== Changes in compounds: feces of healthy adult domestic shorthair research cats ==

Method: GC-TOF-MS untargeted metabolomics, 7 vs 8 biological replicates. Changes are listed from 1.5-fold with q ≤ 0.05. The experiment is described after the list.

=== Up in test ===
Lactic acid	24×
Melezitose	23×
1-Kestose	17×
Lactamide	14×
2-Hydroxyhexanoic acid	13×
1,5-Anhydroglucitol	11×
Succinic acid	9.6×
Gentiobiose	9.6×
1,3-Propanediol	9.1×
Urea	7.9×
Daidzein	7.6×
Isomaltose	7×
Sinapic acid	7×
2,8-Dihydroxyquinoline	6.9×
Maltitol	6.7×
4-Hydroxyphenyllactic acid	6.6×
Galactinol	6.5×
Sucrose	6×
Raffinose	5.7×
Glycerol 3-galactoside	5.7×
2-Hydroxybutyric acid	5.5×
Pentitol	5.4×
Ribonic acid	4.8×
Pyroglutamic acid	4.7×
Sorbitol	4.5×
Mannosylglycerate	4.1×
Cystine	3.9×
Erythritol	3.8×
Cysteine	3.4×
2-Pyrrolidinone	3.4×
Levoglucosan	3.2×
Glucose 1-phosphate	2.9×
Galactonic acid	2.6×
3,6-Anhydrogalactose	2×
3,4-Dihydroxyhydrocinnamic acid	2×

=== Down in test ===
3-(3-Hydroxyphenyl)propionic acid	500×
Deoxycholic acid	20×
3-Hydroxyphenylacetic acid	13×
3-(4-Hydroxyphenyl)propionic acid	13×
Uric acid	11×
Piperidone	11×
beta-Alanine	7.1×
Orotic acid	7.1×
Urocanic acid	6.9×
3-Aminoisobutyric acid	6.3×
N-Methylalanine	6×
Pentadecanoic acid	5.6×
Xanthine	5.5×
Sphingosine	4.8×
2,4-Diaminobutyric acid	4.3×
Isopentadecanoic acid	4.2×
Isoleucine	4.1×
Lysine	4×
Hydrocinnamic acid	3.9×
N-Acetylgalactosamine	3.9×
Fructose	3.8×
Valine	3.5×
Pipecolic acid	3.5×
Proline	3.4×
Inositol 4-phosphate	3.4×
Batyl alcohol	3.3×
Methionine sulfoxide	3.3×
Tyrosine	3.2×
Serine	3.1×
Leucine	3.1×
Homoserine	3×
2-Ketoisocaproic acid	3×
Alanine	3×
Citrulline	2.9×
Hypoxanthine	2.8×
Pseudouridine	2.7×
Linoleic acid	2.7×
Phenylalanine	2.4×
Methionine	2.3×
Phosphoethanolamine	2.2×
Glycine	2.2×
Ethanolamine	2.2×

What differed: clindamycin with synbiotic (end of 21-day treatment) vs baseline. Healthy research cats received 75 mg clindamycin by mouth once daily for three weeks. Each dose was followed an hour later by a commercial synbiotic containing Bifidobacterium, Enterococcus and Lactobacillus strains plus fructooligosaccharide and arabinogalactan. Feces from the last three days of treatment were pooled per cat and compared with the group's baseline by GC-TOF mass spectrometry. Clindamycin suppresses many anaerobic gut bacteria.

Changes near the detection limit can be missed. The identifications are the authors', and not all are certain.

Lactic acid and undigested sugars rise, including melezitose, 1-kestose, sucrose and raffinose. Deoxycholic acid and bacterial phenolic acids such as 3-(3-hydroxyphenyl)propionic acid fall. Pentadecanoic and isopentadecanoic acids, odd- and branched-chain fatty acids typical of bacterial membranes, also decrease, along with the branched-chain amino acids isoleucine and valine. The supplement itself supplies fructooligosaccharides, so part of the oligosaccharide signal may come from the capsule.